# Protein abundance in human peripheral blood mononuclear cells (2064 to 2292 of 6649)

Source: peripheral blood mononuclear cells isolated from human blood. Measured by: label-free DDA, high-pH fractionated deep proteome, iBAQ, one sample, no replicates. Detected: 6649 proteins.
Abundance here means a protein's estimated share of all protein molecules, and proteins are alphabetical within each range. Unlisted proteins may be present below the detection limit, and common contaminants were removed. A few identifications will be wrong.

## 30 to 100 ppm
{"gene_name": "ABHD11", "accession": "Q8NFV4", "description": "sn-1-specific diacylglycerol lipase ABHD11"}
{"gene_name": "ABRAXAS2", "accession": "Q15018", "description": "BRISC complex subunit Abraxas 2"}
{"gene_name": "ACAP1", "accession": "Q15027", "description": "Arf-GAP with coiled-coil, ANK repeat and PH domain-containing protein 1"}
{"gene_name": "ACO1", "accession": "P21399", "description": "Cytoplasmic aconitate hydratase"}
{"gene_name": "ACOT1/ACOT2", "accession": "Q86TX2", "description": "Acyl-coenzyme A thioesterase 1"}
{"gene_name": "ACOX1", "accession": "Q15067", "description": "Peroxisomal acyl-coenzyme A oxidase 1"}
{"gene_name": "ACSL5", "accession": "Q9ULC5", "description": "Long-chain-fatty-acid--CoA ligase 5"}
{"gene_name": "ACTR2", "accession": "F5H6T1", "description": ""}
{"gene_name": "ALDH1B1", "accession": "P30837", "description": "Aldehyde dehydrogenase X, mitochondrial"}
{"gene_name": "ALDH4A1", "accession": "P30038", "description": "Delta-1-pyrroline-5-carboxylate dehydrogenase, mitochondrial"}
{"gene_name": "ALOX5", "accession": "P09917", "description": "Polyunsaturated fatty acid 5-lipoxygenase"}
{"gene_name": "AMPD3", "accession": "Q01432", "description": "AMP deaminase 3"}
{"gene_name": "AP2S1", "accession": "P53680", "description": "AP-2 complex subunit sigma"}
{"gene_name": "APOBEC3C", "accession": "Q9NRW3", "description": "DNA dC->dU-editing enzyme APOBEC-3C"}
{"gene_name": "ARFIP1", "accession": "P53367", "description": "Arfaptin-1"}
{"gene_name": "ARMC10", "accession": "Q8N2F6", "description": "Armadillo repeat-containing protein 10"}
{"gene_name": "ATG5", "accession": "Q9H1Y0", "description": "Autophagy protein 5"}
{"gene_name": "ATXN10", "accession": "Q9UBB4", "description": "Ataxin-10"}
{"gene_name": "BAG6", "accession": "P46379", "description": "Large proline-rich protein BAG6"}
{"gene_name": "BCAT2", "accession": "O15382", "description": "Branched-chain-amino-acid aminotransferase, mitochondrial"}
{"gene_name": "BST1", "accession": "Q10588", "description": "ADP-ribosyl cyclase/cyclic ADP-ribose hydrolase 2"}
{"gene_name": "BZW1", "accession": "Q7L1Q6", "description": "eIF5-mimic protein 2"}
{"gene_name": "C19orf25", "accession": "Q9UFG5", "description": "UPF0449 protein C19orf25"}
{"gene_name": "CAMK2D", "accession": "Q13557", "description": "Calcium/calmodulin-dependent protein kinase type II subunit delta"}
{"gene_name": "CASP6", "accession": "P55212", "description": "Caspase-6"}
{"gene_name": "CCAR1", "accession": "Q8IX12", "description": "Cell division cycle and apoptosis regulator protein 1"}
{"gene_name": "CCDC12", "accession": "Q8WUD4", "description": "Coiled-coil domain-containing protein 12"}
{"gene_name": "CCDC43", "accession": "Q96MW1", "description": "Coiled-coil domain-containing protein 43"}
{"gene_name": "CCDC47", "accession": "Q96A33", "description": "PAT complex subunit CCDC47"}
{"gene_name": "CD58", "accession": "P19256", "description": "Lymphocyte function-associated antigen 3"}
{"gene_name": "CDA", "accession": "P32320", "description": "Cytidine deaminase"}
{"gene_name": "CDKN2D", "accession": "P55273", "description": "Cyclin-dependent kinase 4 inhibitor D"}
{"gene_name": "CFHR1/CFHR2", "accession": "Q03591", "description": "Complement factor H-related protein 1"}
{"gene_name": "CLIP2", "accession": "Q9UDT6", "description": "CAP-Gly domain-containing linker protein 2"}
{"gene_name": "CLPP", "accession": "Q16740", "description": "ATP-dependent Clp protease proteolytic subunit, mitochondrial"}
{"gene_name": "CMIP", "accession": "A0A087WU05", "description": "C-Maf-inducing protein"}
{"gene_name": "COMMD8", "accession": "Q9NX08", "description": "COMM domain-containing protein 8"}
{"gene_name": "COPS3", "accession": "Q9UNS2", "description": "COP9 signalosome complex subunit 3"}
{"gene_name": "CPT2", "accession": "P23786", "description": "Carnitine O-palmitoyltransferase 2, mitochondrial"}
{"gene_name": "CTPS1", "accession": "P17812", "description": "CTP synthase 1"}
{"gene_name": "CTSW", "accession": "P56202", "description": "Cathepsin W"}
{"gene_name": "CUL4B", "accession": "Q13620", "description": "Cullin-4B"}
{"gene_name": "DAPP1", "accession": "Q9UN19", "description": "Dual adapter for phosphotyrosine and 3-phosphotyrosine and 3-phosphoinositide"}
{"gene_name": "DCTPP1", "accession": "Q9H773", "description": "dCTP pyrophosphatase 1"}
{"gene_name": "DDI2", "accession": "Q5TDH0", "description": "Protein DDI1 homolog 2"}
{"gene_name": "DDX18", "accession": "Q9NVP1", "description": "ATP-dependent RNA helicase DDX18"}
{"gene_name": "DDX23", "accession": "Q9BUQ8", "description": "Probable ATP-dependent RNA helicase DDX23"}
{"gene_name": "DFFA", "accession": "O00273", "description": "DNA fragmentation factor subunit alpha"}
{"gene_name": "DNAJB6", "accession": "O75190", "description": "DnaJ homolog subfamily B member 6"}
{"gene_name": "DPYD", "accession": "Q12882", "description": "Dihydropyrimidine dehydrogenase [NADP(+)]"}
{"gene_name": "DRG1", "accession": "Q9Y295", "description": "Developmentally-regulated GTP-binding protein 1"}
{"gene_name": "ECI2", "accession": "O75521", "description": "Enoyl-CoA delta isomerase 2"}
{"gene_name": "EIF2AK2", "accession": "P19525", "description": "Interferon-induced, double-stranded RNA-activated protein kinase"}
{"gene_name": "EML2", "accession": "O95834", "description": "Echinoderm microtubule-associated protein-like 2"}
{"gene_name": "ENOPH1", "accession": "Q9UHY7", "description": "Enolase-phosphatase E1"}
{"gene_name": "EVI2B", "accession": "P34910", "description": "Protein EVI2B"}
{"gene_name": "EXOSC6", "accession": "Q5RKV6", "description": "Exosome complex component MTR3"}
{"gene_name": "FADD", "accession": "Q13158", "description": "FAS-associated death domain protein"}
{"gene_name": "FAF2", "accession": "Q96CS3", "description": "FAS-associated factor 2"}
{"gene_name": "FAM120A", "accession": "Q9NZB2", "description": "Constitutive coactivator of PPAR-gamma-like protein 1"}
{"gene_name": "FAM3C", "accession": "Q92520", "description": "Protein FAM3C"}
{"gene_name": "FARSA", "accession": "Q9Y285", "description": "Phenylalanine--tRNA ligase alpha subunit"}
{"gene_name": "FGR", "accession": "P09769", "description": "Tyrosine-protein kinase Fgr"}
{"gene_name": "FKBP15", "accession": "Q5T1M5", "description": "FK506-binding protein 15"}
{"gene_name": "FKBP8", "accession": "Q14318", "description": "Peptidyl-prolyl cis-trans isomerase FKBP8"}
{"gene_name": "FLNC", "accession": "Q14315", "description": "Filamin-C"}
{"gene_name": "FLYWCH2", "accession": "Q96CP2", "description": "FLYWCH family member 2"}
{"gene_name": "FXN", "accession": "Q16595", "description": "Frataxin, mitochondrial"}
{"gene_name": "GABARAPL2", "accession": "P60520", "description": "Gamma-aminobutyric acid receptor-associated protein-like 2"}
{"gene_name": "GALM", "accession": "Q96C23", "description": "Galactose mutarotase"}
{"gene_name": "GIT1", "accession": "Q9Y2X7", "description": "ARF GTPase-activating protein GIT1"}
{"gene_name": "GM2A", "accession": "P17900", "description": "Ganglioside GM2 activator"}
{"gene_name": "GMPS", "accession": "P49915", "description": "GMP synthase [glutamine-hydrolyzing]"}
{"gene_name": "GPD1L", "accession": "Q8N335", "description": "Glycerol-3-phosphate dehydrogenase 1-like protein"}
{"gene_name": "GPS1", "accession": "Q13098", "description": "COP9 signalosome complex subunit 1"}
{"gene_name": "GRIPAP1", "accession": "Q4V328", "description": "GRIP1-associated protein 1"}
{"gene_name": "GSK3B", "accession": "P49841", "description": "Glycogen synthase kinase-3 beta"}
{"gene_name": "GSTM3", "accession": "P21266", "description": "Glutathione S-transferase Mu 3"}
{"gene_name": "HDGFL2", "accession": "Q7Z4V5", "description": "Hepatoma-derived growth factor-related protein 2"}
{"gene_name": "HLA-DPA1", "accession": "P20036", "description": "HLA class II histocompatibility antigen, DP alpha 1 chain"}
{"gene_name": "HNRNPH2", "accession": "P55795", "description": "Heterogeneous nuclear ribonucleoprotein H2"}
{"gene_name": "IARS1", "accession": "P41252", "description": "Isoleucine--tRNA ligase, cytoplasmic"}
{"gene_name": "IGBP1", "accession": "P78318", "description": "Immunoglobulin-binding protein 1"}
{"gene_name": "IPO7", "accession": "O95373", "description": "Importin-7"}
{"gene_name": "KGD4", "accession": "P82909", "description": "Alpha-ketoglutarate dehydrogenase component 4"}
{"gene_name": "LACTB2", "accession": "Q53H82", "description": "Endoribonuclease LACTB2"}
{"gene_name": "LAMTOR2", "accession": "Q9Y2Q5", "description": "Ragulator complex protein LAMTOR2"}
{"gene_name": "LGALS9", "accession": "O00182", "description": "Galectin-9"}
{"gene_name": "LNPK", "accession": "Q9C0E8", "description": "Endoplasmic reticulum junction formation protein lunapark"}
{"gene_name": "LPCAT1", "accession": "Q8NF37", "description": "Lysophosphatidylcholine acyltransferase 1"}
{"gene_name": "LRRC57", "accession": "Q8N9N7", "description": "Leucine-rich repeat-containing protein 57"}
{"gene_name": "LYPLAL1", "accession": "Q5VWZ2", "description": "Lysophospholipase-like protein 1"}
{"gene_name": "LYSMD2", "accession": "Q8IV50", "description": "LysM and putative peptidoglycan-binding domain-containing protein 2"}
{"gene_name": "MAGT1", "accession": "Q9H0U3", "description": "Dolichyl-diphosphooligosaccharide--protein glycosyltransferase subunit MAGT1"}
{"gene_name": "MAN2B1", "accession": "O00754", "description": "Lysosomal alpha-mannosidase"}
{"gene_name": "MBOAT7", "accession": "Q96N66", "description": "Membrane-bound acylglycerophosphatidylinositol O-acyltransferase MBOAT7"}
{"gene_name": "MCEE", "accession": "Q96PE7", "description": "Methylmalonyl-CoA epimerase, mitochondrial"}
{"gene_name": "MFSD10", "accession": "Q14728", "description": "Major facilitator superfamily domain-containing protein 10"}
{"gene_name": "MRPL49", "accession": "Q13405", "description": "Large ribosomal subunit protein mL49"}
{"gene_name": "MRPS6", "accession": "P82932", "description": "Small ribosomal subunit protein bS6m"}
{"gene_name": "MT2A/MT1X/MT1G/…", "accession": "P02795", "description": "Metallothionein-2"}
{"gene_name": "MTMR12", "accession": "Q9C0I1", "description": "Myotubularin-related protein 12"}
{"gene_name": "MTX2", "accession": "O75431", "description": "Metaxin-2"}
{"gene_name": "NAXE", "accession": "Q8NCW5", "description": "NAD(P)H-hydrate epimerase"}
{"gene_name": "NCK1", "accession": "P16333", "description": "SH2/SH3 adapter protein NCK1"}
{"gene_name": "NDRG3", "accession": "Q9UGV2", "description": "Protein NDRG3"}
{"gene_name": "NDUFA12", "accession": "Q9UI09", "description": "NADH dehydrogenase [ubiquinone] 1 alpha subcomplex subunit 12"}
{"gene_name": "NR2C2AP", "accession": "Q86WQ0", "description": "Nuclear receptor 2C2-associated protein"}
{"gene_name": "NSUN2", "accession": "Q08J23", "description": "RNA cytosine C(5)-methyltransferase NSUN2"}
{"gene_name": "NUDT1", "accession": "P36639", "description": "Oxidized purine nucleoside triphosphate hydrolase"}
{"gene_name": "ORMDL2", "accession": "Q53FV1", "description": "ORM1-like protein 2"}
{"gene_name": "OSBP", "accession": "P22059", "description": "Oxysterol-binding protein 1"}
{"gene_name": "P2RX1", "accession": "P51575", "description": "P2X purinoceptor 1"}
{"gene_name": "PAPSS1", "accession": "O43252", "description": "Bifunctional 3'-phosphoadenosine 5'-phosphosulfate synthase 1"}
{"gene_name": "PCK2", "accession": "Q16822", "description": "Phosphoenolpyruvate carboxykinase [GTP], mitochondrial"}
{"gene_name": "PCYT1A", "accession": "P49585", "description": "Choline-phosphate cytidylyltransferase A"}
{"gene_name": "PDLIM2", "accession": "Q96JY6", "description": "PDZ and LIM domain protein 2"}
{"gene_name": "PDS5A", "accession": "Q29RF7", "description": "Sister chromatid cohesion protein PDS5 homolog A"}
{"gene_name": "PGP", "accession": "A6NDG6", "description": "Glycerol-3-phosphate phosphatase"}
{"gene_name": "PKN1", "accession": "Q16512", "description": "Serine/threonine-protein kinase N1"}
{"gene_name": "PLAA", "accession": "Q9Y263", "description": "Phospholipase A-2-activating protein"}
{"gene_name": "PPM1B", "accession": "O75688", "description": "Protein phosphatase 1B"}
{"gene_name": "PPP1R14B", "accession": "Q96C90", "description": "Protein phosphatase 1 regulatory subunit 14B"}
{"gene_name": "PPP5C", "accession": "P53041", "description": "Serine/threonine-protein phosphatase 5"}
{"gene_name": "PRKAA1", "accession": "Q13131", "description": "5'-AMP-activated protein kinase catalytic subunit alpha-1"}
{"gene_name": "PRKAB1", "accession": "Q9Y478", "description": "5'-AMP-activated protein kinase subunit beta-1"}
{"gene_name": "PRKRA", "accession": "O75569", "description": "Interferon-inducible double-stranded RNA-dependent protein kinase activator A"}
{"gene_name": "PRPF31", "accession": "Q8WWY3", "description": "U4/U6 small nuclear ribonucleoprotein Prp31"}
{"gene_name": "PRPF4", "accession": "O43172", "description": "U4/U6 small nuclear ribonucleoprotein Prp4"}
{"gene_name": "PRPF40A", "accession": "O75400", "description": "Pre-mRNA-processing factor 40 homolog A"}
{"gene_name": "PRPS2", "accession": "P11908", "description": "Ribose-phosphate pyrophosphokinase 2"}
{"gene_name": "PTK2B", "accession": "Q14289", "description": "Protein-tyrosine kinase 2-beta"}
{"gene_name": "PTPN18", "accession": "Q99952", "description": "Tyrosine-protein phosphatase non-receptor type 18"}
{"gene_name": "PXN", "accession": "P49023", "description": "Paxillin"}
{"gene_name": "QDPR", "accession": "P09417", "description": "Dihydropteridine reductase"}
{"gene_name": "RAB4B", "accession": "P61018", "description": "Ras-related protein Rab-4B"}
{"gene_name": "RAB6B", "accession": "Q9NRW1", "description": "Ras-related protein Rab-6B"}
{"gene_name": "RAE1", "accession": "P78406", "description": "mRNA export factor RAE1"}
{"gene_name": "RDH13", "accession": "Q8NBN7", "description": "Retinol dehydrogenase 13"}
{"gene_name": "RNF213", "accession": "Q63HN8", "description": "E3 ubiquitin-protein ligase RNF213"}
{"gene_name": "RPS4Y1", "accession": "P22090", "description": "Small ribosomal subunit protein eS4, Y isoform 1"}
{"gene_name": "RTCA", "accession": "O00442", "description": "RNA 3'-terminal phosphate cyclase"}
{"gene_name": "SAFB", "accession": "Q15424", "description": "Scaffold attachment factor B1"}
{"gene_name": "SAFB2", "accession": "Q14151", "description": "Scaffold attachment factor B2"}
{"gene_name": "SART1", "accession": "O43290", "description": "U4/U6.U5 tri-snRNP-associated protein 1"}
{"gene_name": "SART3", "accession": "Q15020", "description": "Spliceosome associated factor 3, U4/U6 recycling protein"}
{"gene_name": "SCLY", "accession": "Q96I15", "description": "Selenocysteine lyase"}
{"gene_name": "SEC23A", "accession": "Q15436", "description": "Protein transport protein Sec23A"}
{"gene_name": "SEC24C", "accession": "P53992", "description": "Protein transport protein Sec24C"}
{"gene_name": "SERPINB2", "accession": "P05120", "description": "Plasminogen activator inhibitor 2"}
{"gene_name": "SF3B4", "accession": "Q15427", "description": "Splicing factor 3B subunit 4"}
{"gene_name": "SIRPA", "accession": "P78324", "description": "Tyrosine-protein phosphatase non-receptor type substrate 1"}
{"gene_name": "SIT1", "accession": "Q9Y3P8", "description": "Signaling threshold-regulating transmembrane adapter 1"}
{"gene_name": "SLAIN2", "accession": "Q9P270", "description": "SLAIN motif-containing protein 2"}
{"gene_name": "SLMAP", "accession": "Q14BN4", "description": "Sarcolemmal membrane-associated protein"}
{"gene_name": "SMAP1", "accession": "Q8IYB5", "description": "Stromal membrane-associated protein 1"}
{"gene_name": "SMIM12", "accession": "Q96EX1", "description": "Small integral membrane protein 12"}
{"gene_name": "SPN", "accession": "P16150", "description": "Leukosialin"}
{"gene_name": "SRP68", "accession": "Q9UHB9", "description": "Signal recognition particle subunit SRP68"}
{"gene_name": "STAMBP", "accession": "O95630", "description": "STAM-binding protein"}
{"gene_name": "STAT5B", "accession": "P51692", "description": "Signal transducer and activator of transcription 5B"}
{"gene_name": "STRN3", "accession": "Q13033", "description": "Striatin-3"}
{"gene_name": "STXBP5", "accession": "Q5T5C0", "description": "Syntaxin-binding protein 5"}
{"gene_name": "SYNJ2BP", "accession": "P57105", "description": "Synaptojanin-2-binding protein"}
{"gene_name": "TAOK1", "accession": "Q7L7X3", "description": "Serine/threonine-protein kinase TAO1"}
{"gene_name": "TBC1D15", "accession": "Q8TC07", "description": "TBC1 domain family member 15"}
{"gene_name": "TBC1D5", "accession": "Q92609", "description": "TBC1 domain family member 5"}
{"gene_name": "TBL1XR1", "accession": "Q9BZK7", "description": "F-box-like/WD repeat-containing protein TBL1XR1"}
{"gene_name": "TCEAL3", "accession": "Q969E4", "description": "Transcription elongation factor A protein-like 3"}
{"gene_name": "TCERG1", "accession": "O14776", "description": "Transcription elongation regulator 1"}
{"gene_name": "TCF7", "accession": "P36402", "description": "Transcription factor 7"}
{"gene_name": "TCL1A", "accession": "P56279", "description": "T-cell leukemia/lymphoma protein 1A"}
{"gene_name": "TEX264", "accession": "Q9Y6I9", "description": "Testis-expressed protein 264"}
{"gene_name": "THYN1", "accession": "Q9P016", "description": "Thymocyte nuclear protein 1"}
{"gene_name": "TMEM33", "accession": "P57088", "description": "Transmembrane protein 33"}
{"gene_name": "TMEM41B", "accession": "Q5BJD5", "description": "Transmembrane protein 41B"}
{"gene_name": "TNIK", "accession": "Q9UKE5", "description": "TRAF2 and NCK-interacting protein kinase"}
{"gene_name": "TUBB6", "accession": "Q9BUF5", "description": "Tubulin beta-6 chain"}
{"gene_name": "U2SURP", "accession": "O15042", "description": "U2 snRNP-associated SURP motif-containing protein"}
{"gene_name": "UBAP2L", "accession": "Q14157", "description": "Ubiquitin-associated protein 2-like"}
{"gene_name": "UBXN6", "accession": "Q9BZV1", "description": "UBX domain-containing protein 6"}
{"gene_name": "UQCC2", "accession": "Q9BRT2", "description": "Ubiquinol-cytochrome c reductase complex assembly factor 2"}
{"gene_name": "UQCRH", "accession": "P07919", "description": "Cytochrome b-c1 complex subunit 6, mitochondrial"}
{"gene_name": "USP15", "accession": "Q9Y4E8", "description": "Ubiquitin carboxyl-terminal hydrolase 15"}
{"gene_name": "VPS45", "accession": "Q9NRW7", "description": "Vacuolar protein sorting-associated protein 45"}
{"gene_name": "XRN2", "accession": "Q9H0D6", "description": "5'-3' exoribonuclease 2"}
{"gene_name": "ZNF22", "accession": "P17026", "description": "Zinc finger protein 22"}
{"gene_name": "ZNF512", "accession": "Q96ME7", "description": "Zinc finger protein 512"}

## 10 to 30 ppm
{"gene": "ACSL1", "accession": "P33121", "name": "Long-chain-fatty-acid--CoA ligase 1"}
{"gene": "ACSS1", "accession": "Q9NUB1", "name": "Acetyl-coenzyme A synthetase 2-like, mitochondrial"}
{"gene": "APOOL", "accession": "Q6UXV4", "name": "MICOS complex subunit MIC27"}
{"gene": "ASRGL1", "accession": "Q7L266", "name": "Isoaspartyl peptidase/L-asparaginase"}
{"gene": "BICD2", "accession": "Q8TD16", "name": "Protein bicaudal D homolog 2"}
{"gene": "C5AR1", "accession": "P21730", "name": "C5a anaphylatoxin chemotactic receptor 1"}
{"gene": "CALCOCO1", "accession": "Q9P1Z2", "name": "Calcium-binding and coiled-coil domain-containing protein 1"}
{"gene": "CCDC124", "accession": "Q96CT7", "name": "Coiled-coil domain-containing protein 124"}
{"gene": "CERS2", "accession": "Q96G23", "name": "Ceramide synthase 2"}
{"gene": "CHD4", "accession": "Q14839", "name": "Chromodomain-helicase-DNA-binding protein 4"}
{"gene": "COMMD2", "accession": "Q86X83", "name": "COMM domain-containing protein 2"}
{"gene": "CSTF2", "accession": "P33240", "name": "Cleavage stimulation factor subunit 2"}
{"gene": "CTCF", "accession": "P49711", "name": "Transcriptional repressor CTCF"}
{"gene": "CWC15", "accession": "Q9P013", "name": "Spliceosome-associated protein CWC15 homolog"}
{"gene": "GIT2", "accession": "Q14161", "name": "ARF GTPase-activating protein GIT2"}
{"gene": "HDLBP", "accession": "Q00341", "name": "Vigilin"}
{"gene": "IRAK4", "accession": "Q9NWZ3", "name": "Interleukin-1 receptor-associated kinase 4"}
{"gene": "ITIH1", "accession": "P19827", "name": "Inter-alpha-trypsin inhibitor heavy chain H1"}
{"gene": "LSM12", "accession": "Q3MHD2", "name": "Protein LSM12"}
{"gene": "MAP1S", "accession": "Q66K74", "name": "Microtubule-associated protein 1S"}
{"gene": "MLKL", "accession": "Q8NB16", "name": "Mixed lineage kinase domain-like protein"}
{"gene": "MX2", "accession": "P20592", "name": "Interferon-induced GTP-binding protein Mx2"}
{"gene": "NCSTN", "accession": "Q92542", "name": "Nicastrin"}
{"gene": "NOSIP", "accession": "Q9Y314", "name": "Nitric oxide synthase-interacting protein"}
{"gene": "NRAS", "accession": "P01111", "name": "GTPase NRas"}
{"gene": "NUDT4/NUDT11/NUDT10", "accession": "Q9NZJ9", "name": "Diphosphoinositol polyphosphate phosphohydrolase 2"}
{"gene": "OARD1", "accession": "Q9Y530", "name": "ADP-ribose glycohydrolase OARD1"}
{"gene": "PEX11B", "accession": "O96011", "name": "Peroxisomal membrane protein 11B"}
{"gene": "PGAM5", "accession": "Q96HS1", "name": "Serine/threonine-protein phosphatase PGAM5, mitochondrial"}
{"gene": "POLR2C", "accession": "P19387", "name": "DNA-directed RNA polymerase II subunit RPB3"}
{"gene": "PON2", "accession": "Q15165", "name": "Serum paraoxonase/arylesterase 2"}
{"gene": "RBM38/RBM24", "accession": "Q9H0Z9", "name": "RNA-binding protein 38"}
{"gene": "RIMOC1", "accession": "A6NDU8", "name": "RAB7A-interacting MON1-CCZ1 complex subunit 1"}
{"gene": "SNW1", "accession": "Q13573", "name": "SNW domain-containing protein 1"}
{"gene": "SRP54", "accession": "P61011", "name": "Signal recognition particle subunit SRP54"}
{"gene": "STAT6", "accession": "P42226", "name": "Signal transducer and activator of transcription 6"}
{"gene": "STK17B", "accession": "O94768", "name": "Serine/threonine-protein kinase 17B"}
{"gene": "TM9SF4", "accession": "Q92544", "name": "Transmembrane 9 superfamily member 4"}
{"gene": "TRAPPC5", "accession": "Q8IUR0", "name": "Trafficking protein particle complex subunit 5"}
{"gene": "VIPAS39", "accession": "Q9H9C1", "name": "Spermatogenesis-defective protein 39 homolog"}
{"gene": "XPO7", "accession": "Q9UIA9", "name": "Exportin-7"}